## Drosophila melanogaster GH05812p (qkr58E-1) [Q9W255]

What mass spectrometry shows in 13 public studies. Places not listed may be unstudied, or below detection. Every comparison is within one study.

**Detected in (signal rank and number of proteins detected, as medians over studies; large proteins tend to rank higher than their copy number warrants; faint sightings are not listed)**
• head; no. 1800 of 5300 (3 studies, 1500 to 2200)
• S2 cells; no. 920 of 1400 (1 study)
• prepupa; no. 2600 of 6900 (1 study)
• S2R+ cells; no. 2500 of 4200 (1 study)
• larva; no. 3100 of 5100 (2 studies, 2500 to 3600)

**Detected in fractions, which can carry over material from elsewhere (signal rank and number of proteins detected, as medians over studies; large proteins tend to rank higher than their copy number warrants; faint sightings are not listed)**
• embryo, nucleus; no. 350 of 3600 (1 study)
• Kc167 cells, nucleus; no. 520 of 3600 (1 study)
• L2-4 cells, final pellet; no. 640 of 3300 (1 study)
• S2 cells, lipid droplets; no. 1200 of 4100 (1 study)

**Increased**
• dissected guts of adult female Drosophila melanogaster; P. entomophila infection (16 h) vs uninfected: 2× (n=5)
• Drosophila S2R+ cells; Fl(2)d knockdown vs lacZ control knockdown: 3.2× (n=4)
• Drosophila S2R+ cells; Virilizer knockdown vs lacZ control knockdown: 1.8× (n=4)

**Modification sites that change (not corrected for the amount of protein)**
• K17 SUMOylation (diGly remnant on lysine) (Q9W255): ovaries of adult Drosophila melanogaster, Ni-affinity purified and K-GG enriched; 6xHis-SUMO-TR pull-down vs wild-type control pull-down: 3.7× higher (n=3)